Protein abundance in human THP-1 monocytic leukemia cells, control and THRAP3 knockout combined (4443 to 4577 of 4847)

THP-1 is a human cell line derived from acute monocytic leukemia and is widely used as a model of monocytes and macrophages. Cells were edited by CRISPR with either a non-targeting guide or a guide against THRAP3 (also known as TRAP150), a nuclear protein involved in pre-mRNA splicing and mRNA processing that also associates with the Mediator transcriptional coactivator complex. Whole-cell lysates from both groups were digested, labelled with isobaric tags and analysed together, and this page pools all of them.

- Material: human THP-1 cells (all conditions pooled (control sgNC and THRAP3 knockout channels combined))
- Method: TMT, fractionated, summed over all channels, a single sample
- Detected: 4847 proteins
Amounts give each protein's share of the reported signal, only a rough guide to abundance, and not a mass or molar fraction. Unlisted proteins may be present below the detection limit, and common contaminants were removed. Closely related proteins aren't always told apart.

rank	gene_or_accession	protein_name	share (ppm)
4443	C12orf65	Probable peptide chain release factor C12orf65, mitochondrial	3
4444	FTO	Alpha-ketoglutarate-dependent dioxygenase FTO	3
4445	VPS4A	Vacuolar protein sorting-associated protein 4A	3
4446	RBFOX2	RNA binding protein fox-1 homolog 2	3
4447	TUBGCP4	Gamma-tubulin complex component	3
4448	ARHGEF10L	Rho guanine nucleotide exchange factor 10 like	3
4449	FUCA1	Tissue alpha-L-fucosidase	3
4450	Q5UW39	Zinc finger and BTB domain-containing protein 1	3
4451	FLJ12886	Nonsense-mediated mRNA decay factor SMG9	3
4452	GIMAP5	GTPase IMAP family member 5	3
4453	FNTB	Protein farnesyltransferase subunit beta	3
4454	MAP3K4	Mitogen-activated protein kinase kinase kinase 4	3
4455	CLSPN	Claspin homolog (Xenopus laevis)	3
4456	TMEM77	Transmembrane protein 77, isoform CRA_a	3
4457	ATP9B	Probable phospholipid-transporting ATPase IIB	2.9
4458	ZCCHC17	Zinc finger CCHC-type containing 17	2.9
4459	A0A1U9X8R9	RING-type E3 ubiquitin transferase	2.9
4460	BRAP	BRCA1 associated protein	2.9
4461	THEMIS2	Protein THEMIS2	2.9
4462	B4DN56	Mediator of RNA polymerase II transcription subunit 29	2.9
4463	TMLHE	Trimethyllysine dioxygenase, mitochondrial	2.9
4464	MRM1	rRNA methyltransferase 1, mitochondrial	2.9
4465	ARL3	ADP-ribosylation factor-like protein 3	2.9
4466	C10orf12	C10orf12 protein	2.9
4467	EXOC3	Exocyst complex component 3	2.9
4468	PRKAG1	5'-AMP-activated protein kinase subunit gamma-1	2.9
4469	GPATCH11	G patch domain-containing protein 11	2.9
4470	VPS13B	Vacuolar protein sorting 13 homolog B	2.9
4471	GSTZ1	maleylacetoacetate isomerase	2.9
4472	PPFIBP1	Liprin-beta-1	2.9
4473	XPO4	Exportin-4	2.9
4474	ANAPC16	Anaphase-promoting complex subunit 16	2.9
4475	ATOX1	Antioxidant 1 copper chaperone	2.9
4476	ERCC6L	ERCC excision repair 6 like, spindle assembly checkpoint helicase	2.9
4477	TRIM26	Tripartite motif-containing protein 26	2.9
4478	TRMU	tRNA mitochondrial 2-thiouridylase	2.9
4479	LRMDA	Leucine rich melanocyte differentiation associated	2.9
4480	PARP4	Protein mono-ADP-ribosyltransferase PARP4	2.8
4481	MYBL2	Myb-related protein B	2.8
4482	DYRK1A	dual-specificity kinase	2.8
4483	OTUD6B	Deubiquitinase OTUD6B	2.8
4484	TMEM68	Transmembrane protein 68	2.8
4485	RPIA	ribose-5-phosphate isomerase	2.8
4486	RAB11FIP5	RAB11 family interacting protein 5	2.8
4487	B4DGP7	Nucleolar protein 12	2.8
4488	PBX3	PBX homeobox 3	2.8
4489	AFG1L	AFG1-like ATPase	2.8
4490	KIDINS220	Kinase D interacting substrate 220	2.8
4491	MTFR1L	Mitochondrial fission regulator	2.8
4492	CETN2	Centrin-2	2.8
4493	IPCEF1	Interaction protein for cytohesin exchange factors 1	2.8
4494	EIF2D	Eukaryotic translation initiation factor 2D	2.8
4495	UBE2H	Ubiquitin conjugating enzyme E2 H	2.8
4496	B4DE55	cDNA FLJ51735, highly similar to MAP3K12-binding inhibitory protein 1	2.8
4497	RNF170	Ring finger protein 170	2.8
4498	GPCPD1	Glycerophosphocholine phosphodiesterase GPCPD1	2.8
4499	PSTPIP1	Proline-serine-threonine phosphatase interacting protein 1	2.8
4500	ZNF84	Zinc finger protein 84	2.8
4501	C6orf139	Centromere protein Q	2.7
4502	B2RBY4	DNA primase	2.7
4503	FYCO1	FYVE and coiled-coil domain-containing protein 1	2.7
4504	YJU2B	Probable splicing factor YJU2B	2.7
4505	EML4	Echinoderm microtubule-associated protein-like 4	2.7
4506	EPB41	Protein 4.1	2.7
4507	KDM5B	[histone H3]-trimethyl-L-lysine(4) demethylase	2.7
4508	INO80E	INO80 complex subunit E	2.7
4509	HMCES	Abasic site processing protein HMCES	2.7
4510	A8K6Q5	Cyclin-H	2.7
4511	A8K1I4	Zinc finger protein 668	2.7
4512	Q53ES5	Crossover junction endonuclease MUS81	2.7
4513	EHBP1L1	EH domain-binding protein 1-like protein 1	2.7
4514	AK4	Adenylate kinase 4, mitochondrial	2.7
4515	C2orf49	Ashwin	2.6
4516	DMRTA2	DMRTA2 protein	2.6
4517	CXXC5	CXXC finger protein 5	2.6
4518	C17orf75	Chromosome 17 open reading frame 75	2.6
4519	ALOX5	Polyunsaturated fatty acid 5-lipoxygenase	2.6
4520	HECTD3	E3 ubiquitin-protein ligase HECTD3	2.6
4521	ME1	NADP-dependent malic enzyme	2.6
4522	MVK	Mevalonate kinase	2.6
4523	ZNF574	Zinc finger protein 574	2.6
4524	GCLC	Glutamate--cysteine ligase	2.6
4525	MNAT1	CDK-activating kinase assembly factor MAT1	2.6
4526	ENTPD4	Ectonucleoside triphosphate diphosphohydrolase 4	2.6
4527	MYO5A	Unconventional myosin-Va	2.6
4528	SPAG1	Sperm associated antigen 1, isoform CRA_b	2.6
4529	REST	RE1 silencing transcription factor	2.6
4530	C6orf89	Bombesin receptor-activated protein C6orf89	2.6
4531	TTK	Dual specificity protein kinase TTK	2.6
4532	SYNRG	Synergin gamma	2.6
4533	PPM1A	protein-serine/threonine phosphatase	2.5
4534	DERA	Deoxyribose-phosphate aldolase	2.5
4535	GMDS	GDP-mannose 4,6 dehydratase	2.5
4536	HYCC1	Hyccin	2.5
4537	TMUB2	Transmembrane and ubiquitin-like domain-containing protein 2	2.5
4538	RBM23	RNA binding motif protein 23 isoform 3	2.5
4539	CYBB	NADPH oxidase 2	2.5
4540	B2R7R4	cDNA, FLJ93569, highly similar to Homo sapiens synaptotagmin-like 4 (granuphilin-a) (SYTL4), mRNA	2.5
4541	SIGLEC5	Sialic acid-binding Ig-like lectin 5	2.5
4542	MXI1	MAX interactor 1, dimerization protein	2.5
4543	FBXW11	F-box and WD repeat domain containing 11	2.5
4544	PPP3CB	Serine/threonine-protein phosphatase	2.5
4545	CBFA2T3	Protein CBFA2T3	2.5
4546	SELENOT	Thioredoxin reductase-like selenoprotein T	2.5
4547	DHX34	Probable ATP-dependent RNA helicase DHX34	2.5
4548	CEP135	Centrosomal protein of 135 kDa	2.5
4549	RGS14	Regulator of G-protein signaling 14	2.5
4550	RNASEN	Ribonuclease III, nuclear, isoform CRA_a	2.4
4551	UHRF1BP1	UHRF1BP1 protein	2.4
4552	B4DGM7	cDNA FLJ51489, highly similar to LanC-like protein 1	2.4
4553	GNPTG	GNPTG protein	2.4
4554	UBIAD1	UbiA prenyltransferase domain-containing protein 1	2.4
4555	QPCTL	Glutaminyl-peptide cyclotransferase-like protein	2.4
4556	MMAA	Methylmalonic aciduria type A protein, mitochondrial	2.4
4557	Q6ZMY0	cDNA FLJ16598 fis, clone TESTI4006473, weakly similar to ATP-dependent RNA helicase A	2.4
4558	VAV2	Guanine nucleotide exchange factor VAV2	2.4
4559	MROH1	Maestro heat like repeat family member 1	2.4
4560	SPR	Sepiapterin reductase	2.4
4561	APOE	Apolipoprotein E isoform 4	2.4
4562	PIK3C2A	Phosphatidylinositol-4-phosphate 3-kinase, catalytic subunit type 2 alpha	2.4
4563	ADISSP	Adipose-secreted signaling protein	2.4
4564	INO80B	INO80 complex subunit B	2.4
4565	GTSE1	G2 and S phase-expressed protein 1	2.4
4566	DENND10	DENN domain-containing protein 10	2.4
4567	Q53H22	Amidophosphoribosyltransferase	2.4
4568	B2RDV4	POC1 centriolar protein homolog A	2.4
4569	CEP192	CEP192 protein	2.4
4570	SEC24B	Protein transport protein Sec24B	2.4
4571	SNX12	Sorting nexin 12	2.3
4572	B4DWZ0	cDNA FLJ52448, moderately similar to Guanine nucleotide-binding protein-like 1	2.3
4573	CSF1R	Macrophage colony-stimulating factor 1 receptor	2.3
4574	B3KRZ9	cDNA FLJ35181 fis, clone PLACE6015051, highly similar to Protein CHMP7	2.3
4575	PIK3CG	phosphatidylinositol-4,5-bisphosphate 3-kinase	2.3
4576	DNM1	dynamin GTPase	2.3
4577	GNPDA2	Glucosamine-6-phosphate deaminase 2	2.3